Danio rerio Complement C5 (c5)

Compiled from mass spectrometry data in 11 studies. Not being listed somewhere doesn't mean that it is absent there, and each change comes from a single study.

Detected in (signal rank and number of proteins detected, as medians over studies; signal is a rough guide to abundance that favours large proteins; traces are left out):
sperm	#290 of 4700 (1 study)
atrium	#360 of 5300 (1 study)
ventricle	#620 of 5000 (1 study)
heart atrium	#380 of 830 (1 study)
heart	#530 of 1200 (1 study)
embryo	#960 of 3800 (3 studies, 280 to 2100)
eye	#910 of 2700 (1 study)
liver	#1500 of 5200 (1 study)
larva	#1700 of 6000 (1 study)
larval trunk	#2700 of 5700 (1 study)

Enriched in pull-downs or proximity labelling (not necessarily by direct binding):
AHA-labeled (4 mM, 48 h) vs unlabeled control [BONCAT (DBCO-agarose click) pull-downs from whole zebrafish larvae]: 4.4x (n=3)